Ech1, Delta(3,5)-Delta(2,4)-dienoyl-CoA isomerase, mitochondrial, Rattus norvegicus

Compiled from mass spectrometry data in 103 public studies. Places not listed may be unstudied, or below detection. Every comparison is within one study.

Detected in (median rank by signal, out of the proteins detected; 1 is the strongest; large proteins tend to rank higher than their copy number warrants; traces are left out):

- left ventricle; rank 140 of 5400 (1 study)
- right ventricle; rank 140 of 3200 (2 studies, 120 to 170)
- right atrium; rank 260 of 5700 (1 study)
- heart left ventricle; rank 200 of 3300 (5 studies, 190 to 240)
- heart; rank 170 of 2100 (14 studies, middle half 150 to 200)
- left atrium; rank 280 of 5600 (1 study)
- heart ventricle; rank 190 of 2100 (1 study)
- kidney tubules; rank 440 of 5900 (1 study)
- skeletal muscle; rank 330 of 2600 (2 studies, 300 to 360)
- atrial cardiomyocytes; rank 440 of 4400 (1 study)
- muscle; rank 260 of 1400 (1 study)
- Sertoli cells; rank 470 of 4400 (1 study)
- lung; rank 550 of 5100 (3 studies, 520 to 760)
- liver; rank 430 of 3000 (14 studies, middle half 350 to 490)
- kidney; rank 500 of 4000 (6 studies, 310 to 800)
- cardiomyocytes; rank 480 of 3500 (4 studies, 170 to 800)
- glomerulus; rank 640 of 6200 (1 study)
- spinal cord; rank 700 of 5500 (4 studies, 400 to 1200)
- primary hepatocytes; rank 440 of 2200 (1 study)
- oligodendrocyte precursor cells; rank 580 of 3400 (1 study)
- colon; rank 450 of 1800 (1 study)
- ovary; rank 530 of 2400 (1 study)
- liver microtissues; rank 370 of 880 (1 study)
- lateral septum; rank 780 of 3800 (1 study)
- tibialis anterior muscle; rank 330 of 640 (1 study)
- cardiomyocyte-neuron co-culture; rank 670 of 2500 (1 study)
- bone marrow mesenchymal stromal cells; rank 1200 of 7300 (1 study)
- testis; rank 770 of 3000 (4 studies, 500 to 840)
- cochlea; rank 650 of 2000 (1 study)
- plantaris muscle; rank 530 of 1100 (1 study)
- trigeminal ganglion; rank 1100 of 4800 (1 study)
- neurointermediate lobe of pituitary; rank 1400 of 7400 (2 studies, 1200 to 1600)
- spleen; rank 880 of 2600 (1 study)
- cultured neuronal cells; rank 1400 of 6300 (1 study)
- prostate; rank 1200 of 3900 (1 study)
- spermatocytes; rank 1300 of 4300 (1 study)
- R28 cells; rank 1300 of 4200 (1 study)
- cerebral cortex; rank 1300 of 3900 (1 study)
- NR8383 macrophages; rank 780 of 1300 (1 study)
- frontal cortex; rank 1600 of 5800 (2 studies, 1300 to 2000)
- INS-1E cells; rank 1700 of 6300 (2 studies, 1100 to 2400)
- cerebellar white matter; rank 1500 of 4900 (1 study)
- medial amygdala; rank 1500 of 4500 (1 study)
- cerebellum molecular layer; rank 1600 of 5100 (1 study)
- hippocampus; rank 1600 of 4600 (8 studies, middle half 1500 to 2000)
- brain; rank 1300 of 3200 (9 studies, middle half 1100 to 1600)
- NR8383 cells; rank 1900 of 6000 (1 study)
- thymus; rank 1500 of 3800 (1 study)
- visual cortex; rank 1100 of 1900 (1 study)
- spinal dorsal horn; rank 1000 of 1700 (1 study)
- INS-1 cells; rank 1900 of 5000 (1 study)
- INS-1 832/13 cells; rank 1600 of 3200 (1 study)
- spermatids; rank 1900 of 4200 (1 study)
- PC12 cells; rank 1900 of 3700 (2 studies, 1500 to 2300)
- neocortex; rank 1800 of 3300 (1 study)
- cortical neurons; rank 2500 of 4700 (1 study)
- medial prefrontal cortex; rank 2500 of 4500 (1 study)

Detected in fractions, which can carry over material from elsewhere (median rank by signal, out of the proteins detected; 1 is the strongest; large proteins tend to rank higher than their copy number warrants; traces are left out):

- right ventricle, mitochondria; rank 250 of 2500 (1 study)
- juxtamedullary renal cortex, depleted of abundant proteins; rank 240 of 1500 (1 study)
- cardiomyocytes, membranes and myofilaments; rank 250 of 1500 (1 study)
- heart, mitochondria; rank 190 of 790 (1 study)
- outer renal cortex, depleted of abundant proteins; rank 280 of 1500 (1 study)
- frontal cortex, synaptosomes; rank 1100 of 6700 (1 study)
- INS-1E cells, membranes; rank 1800 of 9300 (1 study)

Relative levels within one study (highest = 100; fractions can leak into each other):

- right ventricle 100, left ventricle 88, right atrium 31, left atrium 26
- heart 100, liver 25, skeletal muscle 16, kidney 13, down to brain 3
- kidney 100, skeletal muscle 81, testis 41, lung 38
- liver 100, kidney 66, testis 43, brain 36
- microvascular fragment spheroids 100, angiotumoroids 56, tumor cell spheroids 43
- fractions of INS-1E cells: membranes 100, whole 69, nucleus 18, cytoplasm 5

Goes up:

- hypoxia-ischemia with placebo vs sham surgery [right brain hemisphere of postnatal day 7 Wistar rat pups]: 1.7x (n=12)
- palmitate 0.4 mM (24 h) vs untreated [rat INS-1E insulinoma cells]: 2.1x (n=2)

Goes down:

- angiotumoroid (tumor cells plus microvascular fragments) vs microvascular fragment spheroid [angiotumoroids of primary rat breast tumor cells co-cultured with adipose-derived microvascular fragments in low-attachment culture vs spheroids of rat adipose-derived microvascular fragments grown in low-attachment culture]: 1.7x (n=4)
- bile acid diet (1% w/w, 10 days) vs control diet [colonic epithelial cells isolated from male Wistar Munich rats]: 1.5x (n=5)
- myocardial infarction vs sham operation, 15 days after operation [heart tissue of rats]: 1.7x (n=3)
- 15 days vs day of myocardial infarction, untreated [heart tissue of rats]: 1.7x (n=3)
- Rbm20 knockout vs wild type [ventricular heart tissue of 3-week-old rats]: 2.5x (n=8)
- Tbx18 transduction vs GFP transduction [neonatal rat ventricular myocytes in culture]: 1.3x (n=5)

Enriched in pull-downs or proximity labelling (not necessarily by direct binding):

- UV crosslinking vs no UV, after pacSph labelling [streptavidin pull-downs of pacSph-labelled sphingolipid-protein complexes from Sgpl1-knockout rat Ins1E cells]: 6.1x (n=4, technical repeats)

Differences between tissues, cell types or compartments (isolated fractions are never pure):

- brain vs liver [Rattus norvegicus]: 2.8x lower (n=3)
- cardiac fibroblasts vs cardiomyocytes [Rattus norvegicus]: 10x lower (n=3)
- defect callus with scaffold vs contralateral bone, diabetic rats, 21 days [femoral bone tissue of rats]: 1.5x higher (n=4)
- cytoplasm vs total lysate [Rattus norvegicus INS-1E cells]: 22x lower (n=3)
- nucleus vs total lysate [Rattus norvegicus INS-1E cells]: 4.1x lower (n=3)
- kidney vs lung [Rattus norvegicus]: 2.8x higher (n=8, technical repeats)
- kidney vs liver [Rattus norvegicus]: 1.5x lower (n=3)
- left atrium vs left ventricle [heart tissue of rats]: 3.3x lower (n=3)
- liver vs brain [Rattus norvegicus]: 8.4x higher (n=8, technical repeats)
- lung vs kidney [Rattus norvegicus]: 2.8x lower (n=4)
- skeletal muscle vs liver, both fresh frozen [Rattus norvegicus]: 1.6x higher (n=4)
- right atrium vs right ventricle [heart tissue of rats]: 3.2x lower (n=3)
- skeletal muscle vs heart [Rattus norvegicus]: 5.3x lower (n=8, technical repeats)
- testis vs liver, both fresh frozen [Rattus norvegicus]: 2.7x lower (n=4)
- testis vs kidney [Rattus norvegicus]: 2.4x lower (n=4)
- testis vs liver [Rattus norvegicus]: 2.3x lower (n=3)